XELAEV_18008445mg (Spindle and kinetochore-associated protein 1) in Xenopus laevis

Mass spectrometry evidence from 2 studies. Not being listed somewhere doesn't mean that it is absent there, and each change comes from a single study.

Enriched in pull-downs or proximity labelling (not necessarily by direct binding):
SCAI-N antibody pull-down vs control IgG, in antibody pull-downs from Xenopus laevis egg extract: quantified only in SCAI-N (n=4)

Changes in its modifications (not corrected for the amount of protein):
S105 phosphorylation (A0A974I631): Gwl depletion vs control antibody, at germinal vesicle breakdown, in progesterone-matured Xenopus laevis oocytes injected with HA-TRIM21 mRNA: 7.8x lower (n=5)
S105 phosphorylation (A0A974I631): Gwl depletion vs control antibody, 4 h after germinal vesicle breakdown, in progesterone-matured Xenopus laevis oocytes injected with HA-TRIM21 mRNA: 10x lower (n=5)
S107 phosphorylation (A0A974I631): Gwl depletion vs control antibody, at germinal vesicle breakdown, in progesterone-matured Xenopus laevis oocytes injected with HA-TRIM21 mRNA: 9x lower (n=5)
S107 phosphorylation (A0A974I631): Gwl depletion vs control antibody, 4 h after germinal vesicle breakdown, in progesterone-matured Xenopus laevis oocytes injected with HA-TRIM21 mRNA: 12x lower (n=5)
S108 phosphorylation (A0A974I631): Gwl depletion vs control antibody, 4 h after germinal vesicle breakdown, in progesterone-matured Xenopus laevis oocytes injected with HA-TRIM21 mRNA: 5x lower (n=5)
T103 phosphorylation (A0A974I631): Gwl depletion vs control antibody, at germinal vesicle breakdown, in progesterone-matured Xenopus laevis oocytes injected with HA-TRIM21 mRNA: 29x lower (n=5)
T103 phosphorylation (A0A974I631): Gwl depletion vs control antibody, 4 h after germinal vesicle breakdown, in progesterone-matured Xenopus laevis oocytes injected with HA-TRIM21 mRNA: 18x lower (n=5)